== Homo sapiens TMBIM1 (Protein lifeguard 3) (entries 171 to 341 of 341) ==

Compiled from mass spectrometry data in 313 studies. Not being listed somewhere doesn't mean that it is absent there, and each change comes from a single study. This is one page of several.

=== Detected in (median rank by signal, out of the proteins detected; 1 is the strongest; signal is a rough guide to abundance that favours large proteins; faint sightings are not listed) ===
• pelvis [no. 3800 of 5400 (1 study)]
• LNCaP cells [no. 4100 of 6300 (3 studies, 2000 to 4400)]
• kidney tubulointerstitium [no. 4300 of 6800 (1 study)]
• DLD-1 cells [no. 5000 of 9300 (2 studies, 3900 to 6200)]
• RKO cells [no. 4300 of 6600 (2 studies, 4000 to 4500)]
• CD8+ CAR-T cells [no. 4200 of 6400 (1 study)]
• GAMG cells [no. 4300 of 6600 (1 study)]
• gastric cancer cell lines [no. 4600 of 7500 (1 study)]
• LS174T cells [no. 4100 of 6000 (1 study)]
• foreskin fibroblasts [no. 4600 of 7200 (1 study)]
• iPSC-derived cardiomyocytes [no. 5100 of 8800 (2 studies, 3000 to 7200)]
• prostate cancer cells [no. 5000 of 8400 (2 studies, 4900 to 5100)]
• pancreatic tumor [no. 4800 of 7600 (1 study)]
• Huh7 cells (Homo sapiens with Severe acute respiratory syndrome coronavirus 2) [no. 4800 of 7600 (1 study)]
• Huh7 cells (Homo sapiens with MERS coronavirus) [no. 4700 of 6900 (1 study)]
• ARPE-19 cells [no. 5200 of 8300 (1 study)]
• A375 cells [no. 5100 of 8000 (3 studies, 3300 to 5400)]
• colon goblet cells [no. 4700 of 6800 (1 study)]
• mobilized peripheral blood CD34+ cells [no. 5500 of 8300 (1 study)]
• 1321N1 cells [no. 6400 of 11000 (1 study)]
• SW1463 cells [no. 5700 of 8600 (1 study)]
• LS180 cells [no. 6500 of 11000 (1 study)]
• lymphoma cell lines [no. 5900 of 9100 (1 study)]
• lentoid bodies [no. 6000 of 8700 (1 study)]
• Merkel cell carcinoma xenograft tumor (Homo sapiens with Mus musculus) [no. 7000 of 11000 (1 study)]
• HEK293 cells [no. 7200 of 11000 (1 study)]

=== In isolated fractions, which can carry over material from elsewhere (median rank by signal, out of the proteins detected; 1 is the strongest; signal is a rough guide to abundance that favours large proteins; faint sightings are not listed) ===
• cardiac progenitor cells, extracellular vesicles [no. 73 of 880 (1 study)]
• amniotic fluid, extracellular vesicles [no. 150 of 3400 (3 studies, 66 to 190)]
• ARPE-19 cells, extracellular vesicles [no. 160 of 1700 (1 study)]
• red blood cells, membranes [no. 130 of 1100 (1 study)]
• urine, extracellular vesicles [no. 170 of 1700 (5 studies, 98 to 590)]
• ARPE-19 cells, early endosomes [no. 210 of 2600 (1 study)]
• MCF10A cells, extracellular vesicles [no. 150 of 1300 (2 studies, 140 to 170)]
• SK-OV-3 cells, extracellular vesicles [no. 180 of 1200 (1 study)]
• A549 cells, late endosomes (Homo sapiens with Influenza A virus) [no. 490 of 7200 (1 study)]
• P493-6 cells, membranes [no. 340 of 2700 (1 study)]
• A549 cells, early endosomes (Homo sapiens with Influenza A virus) [no. 560 of 7400 (1 study)]
• seminal plasma, extracellular vesicles [no. 210 of 720 (1 study)]
• foreskin fibroblasts, nucleus [no. 550 of 4500 (1 study)]
• blood plasma, extracellular vesicles [no. 500 of 2700 (2 studies, 470 to 520)]
• ARPE-19 cells, late endosomes [no. 480 of 2400 (1 study)]
• Caco-2 cells, extracellular vesicles [no. 440 of 1700 (1 study)]
• ascites, extracellular vesicles [no. 430 of 1500 (1 study)]
• U2OS cells, mitochondrial membranes [no. 710 of 3600 (1 study)]
• trophectoderm stem cells, extracellular vesicles [no. 580 of 2300 (1 study)]
• virions (Zaire ebolavirus with Homo sapiens) [no. 710 of 3300 (1 study)]
• LNCaP cells, extracellular vesicles [no. 760 of 3800 (1 study)]
• foreskin fibroblasts, cytoplasm [no. 1700 of 5900 (1 study)]
• IMR-90 cells, soluble fraction [no. 2100 of 7100 (1 study)]

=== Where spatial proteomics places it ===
• plasma membrane [MRC-5 cells, HFFF2 cells]
• endoplasmic reticulum, including peroxisome [HCC827 cells]

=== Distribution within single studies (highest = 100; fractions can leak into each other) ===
• pleura cancer cell lines 100, upper aerodigestive tract cancer cell lines 99, biliary tract cancer cell lines 81, thyroid cancer cells 79, down to haematopoietic and lymphoid cancer cell lines 12
• BT-549 cells 100, HCC70 cells 76, HCC1954 cells 69, HCC1569 cells 64, down to LCC2 cells 19
• BT-20 cells 100, CAL-51 cells 91, HCC38 cells 88, SUM149PT cells 80, down to MCF7 cells 31
• MDA-MB-468 cells 100, BT-549 cells 94, MDA-MB-231 cells 88, HCC1937 cells 70, down to HCC2157 cells 38
• hepatic stellate cells 100, liver sinusoidal endothelial cells 22, hepatocytes 16, Kupffer cells 13
• SK-MEL-3 cells 100, RPMI-7951 cells 48, G-361 cells 45, SK-MEL-1 cells 44, down to A375 cells 10
• TALL-104 cells 100, COG-LL-355h cells 63, CCRF-SB cells 55, COG-LL-356h cells 48, down to BE-13 cells 7
• fractions of trophectoderm stem cells: extracellular vesicles 100, whole 6
• CAL-33 cells 100, SK-N-AS cells 22
• SNU-387 cells 100, Huh7 cells 55, Hep3B cells 43, HepG2 cells 24, down to SNU-182 cells 9
• SNU-387 cells 100, Huh7 cells 56, Hep3B cells 43, HepG2 cells 24, down to SNU-182 cells 9
• NCI-H1975 cells culture medium 100, NCI-H1437 cells culture medium 43, NCI-H23 cells culture medium 30
• K562 cells 100, MOLM-16 cells 81, NOMO-1 cells 14

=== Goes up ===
• 6 Gy irradiation (48 h) vs untreated, in PBRM1 knockout cells — human 1BR3-hTERT immortalized fibroblasts — 1.4× (n=2)
• riboflavin-deficient vs 1 µM riboflavin medium, 144 h — human A375 melanoma cells — 2.1× (n=5)
• CR-1-31-B (10 nM, 36 h) vs DMSO — human A375 melanoma cells — 1.9× (n=4)
• CR-1-31-B (10 nM, 36 h) vs DMSO — BRAF-inhibitor-resistant human A375R melanoma cells selected with PLX4032 — 1.8× (n=4)
• bleomycin (60 ug/mL, 72 h) vs DMSO control — human A549 lung adenocarcinoma cells — 1.6× (n=5)
• cisplatin vs dimethylformamide vehicle — human A549 lung carcinoma cells — 1.7× (n=5)
• perihilar cholangiocarcinoma vs intrahepatic cholangiocarcinoma on normal liver — fresh-frozen tumour tissue from patients with liver or bile duct cancers — 2.6× (n=5)
• c9+FTLD-TDP vs healthy control — brain tissue from human donors — 2.2× (n=10)
• differentiated cells vs stem cells — differentiated epithelial cells of human colon organoids grown in vitro vs stem cells of human colon organoids grown in vitro — 3.1× (n=3)
• colorectal cancer vs adenoma — colorectal carcinoma tissue vs colorectal adenoma tissue — 1.7× (n=30)
• 1% O2 vs 20% O2 for 7 days — primary human coronary artery endothelial cells cultured for 7 days — quantified only in 1% O2 (n=5)
• covalent PIN1 inhibitor CL41 vs DMSO — cultured human cells — 1.3× (n=2)
• covalent PIN1 inhibitor CL71 vs DMSO — cultured human cells — 1.4× (n=2)
• conversion into adipocyte-like cells vs non-converted fibroblasts — normal human dermal fibroblasts cultured in vitro — 2.3× (n=6)
• rosiglitazone vs solvent control — adipocytes differentiated in culture from stromal vascular fraction cells of human subcutaneous adipose tissue — 3.6× (n=7)
• orthochromatic stage vs polychromatophilic stage — FACS-sorted erythroid cells from in vitro differentiation of human CD34+ hematopoietic stem and progenitor cells — 1.7× (n=4)
• HSV-1 infection 36 h vs 0 h — human gingival fibroblasts cultured in vitro — 1.5× (n=3)
• HSV-1 infection 72 h vs 0 h — human gingival fibroblasts cultured in vitro — 1.8× (n=3)
• gefitinib-resistant HCC827/GR vs parental HCC827 — human HCC827 lung adenocarcinoma cells — 2.6× (n=3)
• auxin-induced UPF1 depletion (15 h) vs DMSO — human HCT116 cells with auxin-inducible degron-tagged UPF1 — 1.5× (n=5)
• auxin-induced UPF1 depletion (18 h) vs DMSO — human HCT116 cells with auxin-inducible degron-tagged UPF1 — 1.8× (n=5)
• auxin-induced UPF1 depletion (24 h) vs DMSO — human HCT116 cells with auxin-inducible degron-tagged UPF1 — 2.2× (n=4)
• COX6B1 knockout vs wild type — human HEK293 cells — 1.6× (n=3)
• ATP5F1B knockout vs wild type — human HEK293 cells — 1.9× (n=3)
• SDHA knockout vs control — human HEK293 cells — 1.8× (n=3)
• serum-free substitute vs fetal bovine serum at seeding, 1 week culture — 3D spheroids of primary human hepatocytes — 1.7× (n=4)
• sodium butyrate plus IL-5 (5 days) vs undifferentiated — human HL-60 clone 15 cells — 2.2× (n=4)
• Torin2 (24 h) vs DMSO — human HMC3 microglial cells — 1.5× (n=3)
• PHD2 and GSTP1 double knockout vs control — human HT29 colorectal cancer cells — 2× (n=3)
• 10 µM DUBTAC A1 (48 h) vs DMSO — human Huh7 cells — 1.8× (n=3)
• 10 mM FAC vs untreated — human Huh7 hepatoma cells — 1.5× (n=4)
• day 7 vs day 0 of differentiation — human imBMEP-A immortalized bone marrow erythroid progenitor cells — 4.3× (n=8)
• serum starvation (0.01% FBS, 1 day) vs complete medium — proliferative early-passage human IMR90 lung fibroblasts — 1.7× (n=3)
• day 17 of differentiation vs day 0 — human induced pluripotent stem cells differentiated into keratinocytes in culture — 27× (n=5)
• MYLIP knockdown vs non-targeting control — lysosomes isolated by Lyso-IP from human K562 CRISPRi cells (total lysosomal extract) — 1.7× (n=3)
• ATP6V1E1 knockdown vs non-targeting control — lysosomes isolated by Lyso-IP from human K562 CRISPRi cells (total lysosomal extract) — 1.3× (n=3)
• imatinib-resistant ImR vs parental K562, both drug-free — human K562 chronic myeloid leukemia cells and their imatinib-resistant derivative ImR — 1.3× (n=4)
• 10 nM R1881 vs ethanol vehicle — human LNCaP cells grown in charcoal-stripped serum medium — 2.9× (n=3)
• palbociclib (7 days) vs DMSO, in serum-containing medium — human MDA-MB-231 breast cancer cells — 4.7× (n=2)
• palbociclib (7 days) vs DMSO, serum-free medium for the last 24 h — human MDA-MB-231 breast cancer cells — 3.4× (n=3)
• RMC-7977 (168 h) vs DMSO — human PANC-1 pancreatic cancer cells — 2.2× (n=3)
• hypoxia vs normoxia, both at pH 6.4 — human SW1222 colorectal cancer cells — 2.7× (n=3)
• acidic pH 6.4 vs pH 7.4, both in hypoxia — human SW1222 colorectal cancer cells — 2× (n=3)
• PMA-differentiated M0 macrophages vs undifferentiated THP-1 monocytes — PMA-differentiated human THP-1 macrophages vs human THP-1 cells — 5× (n=3)
• chloroquine vs untreated — small extracellular vesicles from human triple-negative breast cancer cells — 1.5× (n=3)
• temozolomide for 3 days vs untreated — human U251 glioblastoma cells under continuous temozolomide treatment — 2.3× (n=5)
• temozolomide for 6 days vs untreated — human U251 glioblastoma cells under continuous temozolomide treatment — 2.8× (n=5)
• temozolomide for 10 days vs untreated — human U251 glioblastoma cells under continuous temozolomide treatment — 1.8× (n=5)
• 1 mM glyoxal (48 h) vs untreated — primary human umbilical vein endothelial cells (HUVEC) — 1.9× (n=4)
• laminar shear stress vs static — human umbilical vein endothelial cells (HUVEC) cultured under flow or static conditions — 2.3× (n=4)
• oscillatory shear stress vs static — human umbilical vein endothelial cells (HUVEC) cultured under flow or static conditions — 1.7× (n=4)

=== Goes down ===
• influenza A virus infection (18 h) vs mock — human A549 cells — 2.2× (n=3)
• adrenocortical tumour vs normal adrenal tissue — adrenal gland tissue from children — 2.2× (n=32)
• EBV infection (4 days) vs uninfected — primary B cells isolated from human peripheral blood and cultured — 2.4× (n=3)
• EBV infection (7 days) vs uninfected — primary B cells isolated from human peripheral blood and cultured — 3.4× (n=3)
• EBV infection (14 days) vs uninfected — primary B cells isolated from human peripheral blood and cultured — 3.4× (n=3)
• EBV infection (28 days) vs uninfected — primary B cells isolated from human peripheral blood and cultured — 3.3× (n=3)
• bone marrow (immature) reticulocytes vs circulating reticulocytes — human bone marrow reticulocytes vs human circulating reticulocytes isolated from peripheral blood — quantified only in circulating reticulocytes (n=4)
• triple-negative breast tumor vs matched adjacent non-tumor tissue — surgically resected breast tissue from patients with triple-negative breast cancer — 2.9× (n=9)
• SARS-CoV-2 infection (24 h) vs mock — human Calu-3 cells — 1.6× (n=3)
• WEHI-092 (10 µM, 6 h) vs DMSO — human DLD-1 colorectal cancer cells — 1.5× (n=5)
• WEHI-092 (6 h) vs DMSO — human DLD-1 colorectal adenocarcinoma cells — 1.5× (n=5)
• HNF4A DNA-binding domain deletion vs wild type, at day 9 — hepatic progenitor cells (day 9 of differentiation) derived from human embryonic stem cells — quantified only in Day 9 WT (n=4)
• HNF4A DNA-binding domain deletion vs wild type, at day 16 — immature hepatocytes (day 16 of differentiation) derived from human embryonic stem cells — 2.1× (n=4)
• acetaminophen vs DMSO vehicle — human HepG2 hepatoma cells — 1.6× (n=3)
• diclofenac vs DMSO vehicle — human HepG2 hepatoma cells — 1.6× (n=3)
• iPSC 201B7 vs parental dermal fibroblasts — human induced pluripotent stem cells 201B7 vs human dermal fibroblasts HDF1388 in culture — 7.9× (n=3)
• chronic BRAF-inhibitor resistant vs parental, both DMSO-treated — human K029A melanoma cells — 1.7× (n=3)
• LNCaP prostate cancer cells vs benign RWPE-1 cells, both in MEM — human LNCaP prostate cancer cells vs human RWPE-1 benign prostate epithelial cells — 6.6× (n=3)
• lung tumor vs normal tumor-adjacent tissue — lung tissue of non-small cell lung cancer patients — 1.7× (n=25)
• large cell neuroendocrine carcinoma vs adenocarcinoma — early-stage non-small cell lung cancer tumours — 1.5× (n=10)
• M2a (M-CSF, then IL-4 and IL-13) vs M1 (GM-CSF, then LPS and IFN-γ) — primary human monocyte-derived macrophages differentiated in vitro from blood CD14+ monocytes — 4.5× (n=4)
• enlarged cells vs contact-inhibited cells, both in palbociclib for 6 days — human RPE1 cells arrested in G1 with palbociclib — 1.3× (n=3)
• KSFM vs MEM culture medium in RWPE-1 cells — human RWPE-1 benign prostate epithelial cells — 2.1× (n=3)
• 10 µM TBBPA vs DMSO (8 days) — in vitro differentiated human SGBS adipocytes — 1.7× (n=4)
• 10 µM TCBPA vs DMSO (8 days) — in vitro differentiated human SGBS adipocytes — 1.7× (n=4)

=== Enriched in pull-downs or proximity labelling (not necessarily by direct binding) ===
• x-alk-IAA probe with UV vs without UV — neutravidin pull-downs of clicked probe-labeled proteins from human epithelial cancer cells — 3× (n=4)
• CD47 pull-down vs control vector — anti-HA pull-downs from human glioblastoma cells — quantified only in CD47 full length (n=3)
• 673A-Ald probe pull-down vs DMSO no-probe control — streptavidin pull-downs from human cells with doxycycline-induced NRAS Q61R expression after 14 days of senescence induction — 2.7× (n=4)
• 673A-MA probe pull-down vs DMSO no-probe control — streptavidin pull-downs from human cells with doxycycline-induced NRAS Q61R expression after 14 days of senescence induction — 9× (n=4)

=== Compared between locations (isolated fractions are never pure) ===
• adipocyte-fraction EVs vs stromal vascular fraction EVs — Homo sapiens extracellular vesicles — 2.6× lower (n=11)
• density fraction 4 (endo-lysosomal-enriched EVs) vs fraction 1 (plasma membrane-enriched EVs) — extracellular vesicles isolated by density gradient from postmortem brain tissue of individuals with Alzheimer's disease — 3.1× higher (n=8)
• density fraction 7 (mitochondria-enriched EVs) vs fraction 4 (endo-lysosomal-enriched EVs) — extracellular vesicles isolated by density gradient from postmortem brain tissue of individuals with Alzheimer's disease — 1.9× higher (n=8)
• density fraction 8 vs fraction 1 — extracellular vesicles isolated by density gradient from postmortem brain tissue of individuals with Alzheimer's disease — 3.7× higher (n=5)
• membrane/organelle fraction vs cytosol, resting cells — Homo sapiens CD4+ T cells — 4.1× higher (n=3)
• cultured fibroblasts vs cultured keratinocytes — Homo sapiens — 2.6× lower (n=5)
• nuclear vs cytoplasmic fraction, mock-infected — Homo sapiens foreskin fibroblasts — 5× higher (n=3)
• plasma membrane vs crude membrane in HBMEC/ciB cells — Homo sapiens HBMEC/ciB cells — 1.7× higher (n=3)
• plasma membrane vs crude membrane in hCMEC/D3 cells — Homo sapiens hCMEC/D3 cells — 1.7× higher (n=3)
• hepatic stellate cells vs hepatocytes — Homo sapiens — 6.5× higher (n=3)
• extracellular vesicle fraction vs soluble factor fraction — serum-free conditioned medium of human MRC5 lung fibroblasts — quantified only in EV fraction (n=5)
• islets vs exocrine tissue, non-pregnant — Homo sapiens — 2× lower (n=6)
• fibroblast-like synoviocytes vs mesenchymal stromal cells — Homo sapiens — 1.6× higher (n=5)
• extracellular vesicles vs whole cell lysate — Homo sapiens trophectoderm stem cells — 16× higher (n=6)

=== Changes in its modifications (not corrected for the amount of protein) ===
• S81 phosphorylation (Q969X1): 10% serum (10 min) vs untreated — human cardiac myocytes (HCM) in culture — 3.9× lower (n=4)
• S81 phosphorylation (Q969X1): M2a (M-CSF, then IL-4 and IL-13) vs M1 (GM-CSF, then LPS and IFN-γ) — primary human monocyte-derived macrophages differentiated in vitro from blood CD14+ monocytes — 3.6× lower (n=4)
• S81 phosphorylation (Q969X1): okadaic acid vs untreated — human retinal pigment epithelial cells — 1.5× lower (n=3)
• S81 phosphorylation (Q969X1): DYRK1A(WT)-SFB overexpression vs parental — human RPE-1 retinal pigment epithelial cells — 1.7× higher (n=4)
• S81 phosphorylation (Q969X1): kinase-dead DYRK1A(K188R)-SFB vs wild-type DYRK1A-SFB overexpression — human RPE-1 retinal pigment epithelial cells — 1.6× lower (n=4)
• S81 phosphorylation (Q969X1): 2 µM rosiglitazone vs solvent control — differentiated human SGBS adipocytes at day 12 — 5.5× higher (n=4)
• S83 phosphorylation (Q969X1): 2 µM rosiglitazone vs solvent control — differentiated human SGBS adipocytes at day 12 — 3.4× higher (n=4)
• S83 phosphorylation (Q969X1): SCF (8 min) vs untreated — human skin-derived mast cells cultured from skin — 2.1× higher (n=3)
• S83 phosphorylation (Q969X1): SCF (30 min) vs untreated — human skin-derived mast cells cultured from skin — 1.8× higher (n=3)
• S83 phosphorylation (Q969X1): SCF (8 min) vs untreated — human skin-derived mast cells cultured from foreskin tissue — 2.1× higher (n=3)
• S83 phosphorylation (Q969X1): SCF (30 min) vs untreated — human skin-derived mast cells cultured from foreskin tissue — 1.8× higher (n=3)
• S83 phosphorylation (Q969X1): 4 days vs 0 min of differentiation — human pluripotent stem cells differentiating into cerebral organoids — 1.9× lower (n=4)
• S83 phosphorylation (Q969X1): 8 days vs 0 min of differentiation — human pluripotent stem cells differentiating into cerebral organoids — 2.4× lower (n=4)